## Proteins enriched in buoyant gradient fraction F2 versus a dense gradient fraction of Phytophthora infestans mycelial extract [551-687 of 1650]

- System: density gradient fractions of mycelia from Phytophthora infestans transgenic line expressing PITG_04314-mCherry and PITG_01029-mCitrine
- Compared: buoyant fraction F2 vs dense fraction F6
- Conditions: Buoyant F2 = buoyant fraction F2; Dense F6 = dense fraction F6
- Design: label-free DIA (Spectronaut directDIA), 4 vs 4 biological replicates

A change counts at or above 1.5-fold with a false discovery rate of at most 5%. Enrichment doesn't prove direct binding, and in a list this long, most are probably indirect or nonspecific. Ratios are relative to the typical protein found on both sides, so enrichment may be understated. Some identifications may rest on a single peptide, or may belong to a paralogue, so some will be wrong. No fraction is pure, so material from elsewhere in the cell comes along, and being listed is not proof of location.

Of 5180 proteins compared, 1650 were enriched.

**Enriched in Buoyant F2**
PITG_00503 (Rab32 family GTPase, putative) [transcript=PITG_00503-t26_1]: 11×, 4/4 agree; PITG_18312 (conserved hypothetical protein) [transcript=PITG_18312-t26_1]: 11×, 4/4 agree; PITG_18683 (avrblb2 family secreted RxLR effector peptide, putative) [transcript=PITG_18683-t26_1]: 11×, 4/4 agree; PITG_04378 (elicitin-like protein) [transcript=PITG_04378-t26_1]: 11×, 4/4 agree; PITG_15657 (conserved hypothetical protein) [transcript=PITG_15657-t26_1]: 11×, 3/3 agree; PITG_03570 (conserved hypothetical protein) [transcript=PITG_03570-t26_1]: 11×, 4/4 agree; PITG_07660 (transmembrane protein, putative) [transcript=PITG_07660-t26_1]: 11×, 4/4 agree; PITG_13551 (creatine kinase, mitochondrial precursor) [transcript=PITG_13551-t26_1]: 11×, 4/4 agree; PITG_05357 (conserved hypothetical protein) [transcript=PITG_05357-t26_1]: 11×, 3/3 agree; PITG_07277 (exopolysaccharide phosphotransferase, putative) [transcript=PITG_07277-t26_1]: 11×, 4/4 agree; PITG_02909 (carbohydrate-binding protein, putative) [transcript=PITG_02909-t26_1]: 11×, 4/4 agree; PITG_13809 (Rab18 family GTPase, putative) [transcript=PITG_13809-t26_1]: 11×, 4/4 agree; PITG_15609 (conserved hypothetical protein) [transcript=PITG_15609-t26_1]: 11×, 4/4 agree; PITG_04690 (pyridine nucleotide-disulphide oxidoreductase, putative) [transcript=PITG_04690-t26_1]: 11×, 4/4 agree; PITG_18095 (transmembrane protein, putative) [transcript=PITG_18095-t26_1]: 11×, 4/4 agree; PITG_06579 (conserved hypothetical protein) [transcript=PITG_06579-t26_1]: 11×, 4/4 agree; PITG_01470 (syntaxin-like protein) [transcript=PITG_01470-t26_1]: 11×, 4/4 agree.
PITG_02506 (conserved hypothetical protein) [transcript=PITG_02506-t26_1]: 11×, 4/4 agree; PITG_11036 (NADH dehydrogenase) [transcript=PITG_11036-t26_1]: 11×, 4/4 agree; PITG_03642 (conserved hypothetical protein) [transcript=PITG_03642-t26_1]: 11×, 4/4 agree; PITG_08426 (glycoprotein-N-acetylgalactosamine 3-beta-galactosyltransferase, putative) [transcript=PITG_08426-t26_1]: 11×, 4/4 agree; PITG_12504 (Mitochondrial Carrier (MC) Family) [transcript=PITG_12504-t26_1]: 11×, 4/4 agree; PITG_11733 (pantothenate kinase, putative) [transcript=PITG_11733-t26_1]: 11×, 4/4 agree; PITG_00011 (conserved hypothetical protein) [transcript=PITG_00011-t26_1]: 11×, 4/4 agree; PITG_00170 (vacuolar-sorting receptor, putative) [transcript=PITG_00170-t26_1]: 11×, 4/4 agree; PITG_10524 (gastricsin, aspartyl protease family A01A, putative) [transcript=PITG_10524-t26_1]: 11×, 4/4 agree; PITG_04274 (sulfatase-like protein) [transcript=PITG_04274-t26_1]: 11×, 4/4 agree; PITG_02597 (DnaJ subfamily B protein) [transcript=PITG_02597-t26_1]: 11×, 4/4 agree; PITG_06127 (conserved hypothetical protein) [transcript=PITG_06127-t26_1]: 11×, 4/4 agree; PITG_09593 (conserved hypothetical protein) [transcript=PITG_09593-t26_1]: 11×, 4/4 agree; PITG_04468 (Mitochondrial Carrier (MC) Family) [transcript=PITG_04468-t26_1]: 11×, 4/4 agree; PITG_15761 (conserved hypothetical protein) [transcript=PITG_15761-t26_1]: 11×, 4/4 agree; PITG_06896 (proline iminopeptidase) [transcript=PITG_06896-t26_1]: 11×, 4/4 agree; PITG_03596 (conserved hypothetical protein) [transcript=PITG_03596-t26_1]: 11×, 4/4 agree.
PITG_06817 (inactive ubiquitin carboxyl-terminal hydrolase, putative) [transcript=PITG_06817-t26_1]: 11×, 4/4 agree; PITG_12984 (conserved hypothetical protein) [transcript=PITG_12984-t26_1]: 11×, 4/4 agree; PITG_01034 (Mitochondrial Carrier (MC) Family) [transcript=PITG_01034-t26_1]: 11×, 4/4 agree; PITG_12295 (copine, putative) [transcript=PITG_12295-t26_1]: 11×, 4/4 agree; PITG_20121 (conserved hypothetical protein) [transcript=PITG_20121-t26_1]: 11×, 4/4 agree; PITG_16103 (Major Facilitator Superfamily (MFS)) [transcript=PITG_16103-t26_1]: 11×, 4/4 agree; PITG_14750 (conserved hypothetical protein) [transcript=PITG_14750-t26_1]: 11×, 4/4 agree; PITG_02103 (glycoside hydrolase, putative) [transcript=PITG_02103-t26_1]: 11×, 4/4 agree; PITG_03970 (conserved hypothetical protein) [transcript=PITG_03970-t26_1]: 11×, 4/4 agree; PITG_03425 (glycoside hydrolase, putative) [transcript=PITG_03425-t26_1]: 11×, 4/4 agree; PITG_00461 (Mitochondrial Carrier (MC) Family) [transcript=PITG_00461-t26_1]: 11×, 4/4 agree; PITG_22472 (conserved hypothetical protein) [transcript=PITG_22472-t26_1]: 11×, 4/4 agree; PITG_06016 (glucokinase, putative) [transcript=PITG_06016-t26_1]: 11×, 4/4 agree; PITG_07162 (sideroflexin-1-like protein) [transcript=PITG_07162-t26_1]: 10×, 4/4 agree; PITG_03522 (GPI-anchor transamidase, putative) [transcript=PITG_03522-t26_1]: 10×, 4/4 agree; PITG_02821 (vacuolar-processing enzyme, putative) [transcript=PITG_02821-t26_1]: 10×, 4/4 agree; PITG_19268 (conserved hypothetical protein) [transcript=PITG_19268-t26_1]: 10×, 4/4 agree.
PITG_00882 (ATP-binding Cassette (ABC) Superfamily) [transcript=PITG_00882-t26_1]: 10×, 4/4 agree; PITG_02427 (conserved hypothetical protein) [transcript=PITG_02427-t26_1]: 10×, 4/4 agree; PITG_18305 (conserved hypothetical protein) [transcript=PITG_18305-t26_1]: 10×, 4/4 agree; PITG_15466 (serine protease family S33, putative) [transcript=PITG_15466-t26_1]: 10×, 4/4 agree; PITG_02092 (electron transfer flavoprotein-ubiquinone oxidoreductase, putative) [transcript=PITG_02092-t26_1]: 10×, 4/4 agree; PITG_03658 (phosphoglycerate mutase, putative) [transcript=PITG_03658-t26_1]: 10×, 4/4 agree; PITG_10369 (Mitochondrial Protein Translocase (MPT) Family) [transcript=PITG_10369-t26_1]: 10×, 4/4 agree; PITG_04959 (conserved hypothetical protein) [transcript=PITG_04959-t26_1]: 10×, 4/4 agree; PITG_00501 (conserved hypothetical protein) [transcript=PITG_00501-t26_1]: 10×, 4/4 agree; PITG_13672 (conserved hypothetical protein) [transcript=PITG_13672-t26_1]: 10×, 4/4 agree; PITG_11046 (creatine kinase B-type) [transcript=PITG_11046-t26_1]: 10×, 4/4 agree; PITG_11019 (conserved hypothetical protein) [transcript=PITG_11019-t26_1]: 10×, 4/4 agree; PITG_07289 (phosphatidylinositol kinase) [transcript=PITG_07289-t26_1]: 10×, 4/4 agree; PITG_17489 (conserved hypothetical protein) [transcript=PITG_17489-t26_1]: 10×, 4/4 agree; PITG_14473 (conserved hypothetical protein) [transcript=PITG_14473-t26_1]: 10×, 4/4 agree; PITG_12286 (ADP-ribosylation factor family) [transcript=PITG_12286-t26_1]: 10×, 4/4 agree; PITG_22301 (conserved hypothetical protein) [transcript=PITG_22301-t26_1]: 10×, 3/3 agree.
PITG_00214 (conserved hypothetical protein) [transcript=PITG_00214-t26_1]: 10×, 4/4 agree; PITG_07241 (Monovalent Cation:Proton Antiporter-1 (CPA1) Family) [transcript=PITG_07241-t26_1]: 10×, 4/4 agree; PITG_01945 (conserved hypothetical protein) [transcript=PITG_01945-t26_1]: 10×, 4/4 agree; PITG_21759 (cytochrome P450, putative) [transcript=PITG_21759-t26_1]: 10×, 4/4 agree; PITG_16132 (phosphatidylinositide phosphatase SAC1) [transcript=PITG_16132-t26_1]: 10×, 4/4 agree; PITG_10680 (conserved hypothetical protein) [transcript=PITG_10680-t26_1]: 10×, 4/4 agree; PITG_01138 (beta-galactosidase, putative) [transcript=PITG_01138-t26_1]: 10×, 4/4 agree; PITG_09548 (syntaxin-like protein) [transcript=PITG_09548-t26_1]: 9.9×, 4/4 agree; PITG_19877 (guanylate-binding protein, putative) [transcript=PITG_19877-t26_1]: 9.9×, 4/4 agree; PITG_15818 (conserved hypothetical protein) [transcript=PITG_15818-t26_1]: 9.9×, 4/4 agree; PITG_08964 (Mitochondrial Carrier (MC) Family) [transcript=PITG_08964-t26_1]: 9.9×, 4/4 agree; PITG_00324 (neutral ceramidase, putative) [transcript=PITG_00324-t26_1]: 9.9×, 4/4 agree; PITG_09430 (trafficking protein particle complex subunit 2, putative) [transcript=PITG_09430-t26_1]: 9.9×, 4/4 agree; PITG_05927 (mitochondrial import inner membrane translocase subunit, putative) [transcript=PITG_05927-t26_1]: 9.9×, 4/4 agree; PITG_03909 (thioredoxin-like protein) [transcript=PITG_03909-t26_1]: 9.8×, 4/4 agree; PITG_00656 (conserved hypothetical protein) [transcript=PITG_00656-t26_1]: 9.8×, 4/4 agree; PITG_09769 (hypothetical protein) [transcript=PITG_09769-t26_1]: 9.8×, 4/4 agree.
PITG_10147 (cell division protease ftsH) [transcript=PITG_10147-t26_1]: 9.8×, 4/4 agree; PITG_15773 (CorA Metal Ion Transporter (MIT) Family) [transcript=PITG_15773-t26_1]: 9.8×, 4/4 agree; PITG_11857 (C2 domain-containing protein, putative) [transcript=PITG_11857-t26_1]: 9.8×, 4/4 agree; PITG_08692 (conserved hypothetical protein) [transcript=PITG_08692-t26_1]: 9.8×, 4/4 agree; PITG_09427 (conserved hypothetical protein) [transcript=PITG_09427-t26_1]: 9.7×, 4/4 agree; PITG_09538 (mitochondrial carnitine/acylcarnitine carrier protein, putative) [transcript=PITG_09538-t26_1]: 9.7×, 4/4 agree; PITG_07278 (protein kinase, putative) [transcript=PITG_07278-t26_1]: 9.7×, 4/4 agree; PITG_06423 (conserved hypothetical protein) [transcript=PITG_06423-t26_1]: 9.6×, 4/4 agree; PITG_03148 (Rab7 family GTPase, putative) [transcript=PITG_03148-t26_1]: 9.6×, 4/4 agree; PITG_06015 (glucokinase, putative) [transcript=PITG_06015-t26_1]: 9.6×, 4/4 agree; PITG_17929 (signal peptidase complex catalytic subunit SEC11A, putative) [transcript=PITG_17929-t26_1]: 9.5×, 4/4 agree; PITG_19282 (conserved hypothetical protein) [transcript=PITG_19282-t26_1]: 9.5×, 4/4 agree; PITG_17425 (Mitochondrial Carrier (MC) Family) [transcript=PITG_17425-t26_1]: 9.5×, 4/4 agree; PITG_10878 (conserved hypothetical protein) [transcript=PITG_10878-t26_1]: 9.5×, 4/4 agree; PITG_01047 (conserved hypothetical protein) [transcript=PITG_01047-t26_1]: 9.5×, 4/4 agree; PITG_10248 (secreted RxLR effector peptide protein, putative) [transcript=PITG_10248-t26_1]: 9.4×, 4/4 agree; PITG_03327 (conserved hypothetical protein) [transcript=PITG_03327-t26_1]: 9.4×, 4/4 agree.
PITG_09707 (mitochondrial import inner membrane translocase subunit Tim17, putative) [transcript=PITG_09707-t26_1]: 9.4×, 4/4 agree; PITG_05616 (UDP-glucose 4-epimerase, putative) [transcript=PITG_05616-t26_1]: 9.4×, 4/4 agree; PITG_11537 (mannosyl-oligosaccharide alpha-1,2-mannosidase, putative) [transcript=PITG_11537-t26_1]: 9.4×, 4/4 agree; PITG_19964 (conserved hypothetical protein) [transcript=PITG_19964-t26_1]: 9.3×, 4/4 agree; PITG_06281 (conserved hypothetical protein) [transcript=PITG_06281-t26_1]: 9.3×, 4/4 agree; PITG_01775 (protein phosphatase 2C, putative) [transcript=PITG_01775-t26_1]: 9.3×, 4/4 agree; PITG_14632 (conserved hypothetical protein) [transcript=PITG_14632-t26_1]: 9.3×, 3/3 agree; PITG_18306 (conserved hypothetical protein) [transcript=PITG_18306-t26_1]: 9.3×, 4/4 agree; PITG_07342 (conserved hypothetical protein) [transcript=PITG_07342-t26_1]: 9.3×, 4/4 agree; PITG_05934 (conserved hypothetical protein) [transcript=PITG_05934-t26_1]: 9.3×, 4/4 agree; PITG_18298 (coproporphyrinogen III oxidase) [transcript=PITG_18298-t26_1]: 9.3×, 4/4 agree; PITG_15852 (transmembrane protein, putative) [transcript=PITG_15852-t26_1]: 9.2×, 4/4 agree; PITG_04641 (conserved hypothetical protein) [transcript=PITG_04641-t26_1]: 9.2×, 4/4 agree; PITG_10004 (selenoprotein W-related family, putative) [transcript=PITG_10004-t26_1]: 9.2×, 4/4 agree; PITG_01462 (lactase-phlorizin hydrolase, putative) [transcript=PITG_01462-t26_1]: 9.2×, 4/4 agree; PITG_14389 (conserved hypothetical protein) [transcript=PITG_14389-t26_1]: 9.2×, 4/4 agree; PITG_21146 (conserved hypothetical protein) [transcript=PITG_21146-t26_1]: 9.2×, 4/4 agree.
PITG_15817 (calpain-like protein) [transcript=PITG_15817-t26_1]: 9.2×, 4/4 agree; PITG_13546 (sphingosine kinase, putative) [transcript=PITG_13546-t26_1]: 9.2×, 4/4 agree; PITG_17030 (conserved hypothetical protein) [transcript=PITG_17030-t26_1]: 9.1×, 4/4 agree; PITG_07434 (isoamyl acetate-hydrolyzing esterase 1) [transcript=PITG_07434-t26_1]: 9.1×, 4/4 agree; PITG_00688 (cytochrome oxidase assembly protein, putative) [transcript=PITG_00688-t26_1]: 9.1×, 4/4 agree; PITG_11225 (P-type ATPase (P-ATPase) Superfamily) [transcript=PITG_11225-t26_1]: 9.1×, 4/4 agree; PITG_05992 (tetrapyrrole (Corrin/Porphyrin) Methylase, putative) [transcript=PITG_05992-t26_1]: 9.1×, 4/4 agree; PITG_15078 (actin-like protein) [transcript=PITG_15078-t26_1]: 9.1×, 4/4 agree; PITG_14054 (secreted RxLR effector peptide protein, putative) [transcript=PITG_14054-t26_1]: 9.1×, 4/4 agree; PITG_15745 (adhesin-like protein) [transcript=PITG_15745-t26_1]: 9.1×, 4/4 agree; PITG_07848 (conserved hypothetical protein) [transcript=PITG_07848-t26_1]: 9.1×, 3/3 agree; PITG_10134 (signal peptide peptidase-like, aspartyl protease family A22B, putative) [transcript=PITG_10134-t26_1]: 9.1×, 4/4 agree; PITG_04868 (ADP/ATP translocase, putative) [transcript=PITG_04868-t26_1]: 9×, 4/4 agree; PITG_05540 (conserved hypothetical protein) [transcript=PITG_05540-t26_1]: 9×, 4/4 agree; PITG_19158 (conserved hypothetical protein) [transcript=PITG_19158-t26_1]: 9×, 4/4 agree; PITG_00997 (conserved hypothetical protein) [transcript=PITG_00997-t26_1]: 9×, 4/4 agree; PITG_01627 (alcohol dehydrogenase, putative) [transcript=PITG_01627-t26_1]: 9×, 4/4 agree.
PITG_06611 (vacuolar amino acid transporter, putative) [transcript=PITG_06611-t26_1]: 8.9×, 4/4 agree.